== Exopolyphosphatase PRUNE1 (Prune1) in Rattus norvegicus ==

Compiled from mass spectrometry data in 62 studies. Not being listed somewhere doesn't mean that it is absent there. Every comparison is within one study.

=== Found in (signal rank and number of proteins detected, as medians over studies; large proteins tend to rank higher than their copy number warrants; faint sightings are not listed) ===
- neurointermediate lobe of pituitary — #1300 of 7400 (2 studies, 1100 to 1400)
- cortical neurons — #990 of 3300 (2 studies, 800 to 1200)
- right atrium — #1400 of 5700 (1 study)
- left atrium — #1300 of 5600 (1 study)
- trigeminal ganglion — #1300 of 4800 (1 study)
- left ventricle — #1400 of 5400 (1 study)
- right ventricle — #1400 of 5300 (1 study)
- lateral septum — #1300 of 3800 (1 study)
- frontal cortex — #1700 of 5800 (2 studies, 1100 to 2200)
- cardiomyocytes — #1700 of 5500 (1 study)
- spinal cord — #1700 of 5500 (4 studies, 260 to 4200)
- cerebellar white matter — #1600 of 4900 (1 study)
- cerebellum molecular layer — #1700 of 5100 (1 study)
- hippocampus — #1700 of 4600 (8 studies, middle half 1400 to 1800)
- brain — #1500 of 3200 (7 studies, 670 to 2300)
- INS-1E cells — #2200 of 6300 (2 studies, 1500 to 2900)
- medial amygdala — #2000 of 4500 (1 study)
- nucleus accumbens — #2400 of 5900 (2 studies, 1600 to 3200)
- heart left ventricle — #1900 of 3300 (4 studies, 1900 to 2100)
- medial prefrontal cortex — #2300 of 4500 (1 study)
- PC12 cells — #1800 of 2900 (2 studies, 1100 to 2600)
- testis — #1900 of 2900 (3 studies, 1800 to 3100)
- heart — #2300 of 4400 (7 studies, 1400 to 2900)
- lung — #3100 of 7600 (2 studies, 3100 to 3200)
- neocortex — #2100 of 3300 (1 study)
- primitive heart tube — #3100 of 7100 (1 study)
- kidney — #3300 of 7300 (3 studies, 2500 to 3500)
- INS-1 832/13 cells — #2200 of 3200 (1 study)
- cerebral cortex — #2500 of 3900 (1 study)
- cultured neuronal cells — #3200 of 6300 (1 study)
- liver — #2700 of 4300 (4 studies, 2300 to 2800)
- NR8383 cells — #3200 of 6000 (1 study)
- heart primordium — #3900 of 7200 (1 study)
- kidney tubules — #3900 of 5900 (1 study)
- glomerulus — #4300 of 6200 (1 study)
- bone marrow mesenchymal stromal cells — #4800 of 7300 (1 study)

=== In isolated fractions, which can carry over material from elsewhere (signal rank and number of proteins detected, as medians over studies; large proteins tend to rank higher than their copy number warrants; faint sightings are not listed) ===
- cultured neurons, membranes — #660 of 2300 (1 study)
- frontal cortex, synaptosomes — #1400 of 6700 (1 study)
- INS-1E cells, cytoplasm — #1400 of 6800 (1 study)

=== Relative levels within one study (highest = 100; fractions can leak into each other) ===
- tumor cell spheroids 100, angiotumoroids 55, microvascular fragment spheroids 29
- fractions of INS-1E cells: cytoplasm 100, whole 36, nucleus 4, membranes 2

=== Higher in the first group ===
- angiotumoroids of primary rat breast tumor cells co-cultured with adipose-derived microvascular fragments in low-attachment culture vs spheroids of rat adipose-derived microvascular fragments grown in low-attachment culture; angiotumoroid (tumor cells plus microvascular fragments) vs microvascular fragment spheroid: 1.9× (n=4)
- membrane-enriched fraction of rat L6 myoblast cell line differentiated into myotubes; 3 days of differentiation vs undifferentiated myoblasts: 1.8× (n=3)
- membrane-enriched fraction of rat L6 myoblast cell line differentiated into myotubes; 7-day myotubes vs undifferentiated myoblasts: 2.2× (n=3)

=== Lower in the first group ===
- angiotumoroids of primary rat breast tumor cells co-cultured with adipose-derived microvascular fragments in low-attachment culture vs spheroids of primary rat breast tumor cells grown in low-attachment culture; angiotumoroid (tumor cells plus microvascular fragments) vs tumor cell spheroid: 1.8× (n=4)
- rat RCS chondrosarcoma cells; Torin1 vs untreated, wild type: 2.5× (n=4)

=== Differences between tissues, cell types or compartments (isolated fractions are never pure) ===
- Rattus norvegicus INS-1E cells; cytoplasm vs total lysate: 2.1× higher (n=3)
- Rattus norvegicus INS-1E cells; membrane fraction vs total lysate: 22× lower (n=3)
- Rattus norvegicus INS-1E cells; nucleus vs total lysate: 8.9× lower (n=3)
- Rattus norvegicus; liver vs brain: 5.6× lower (n=8, technical repeats)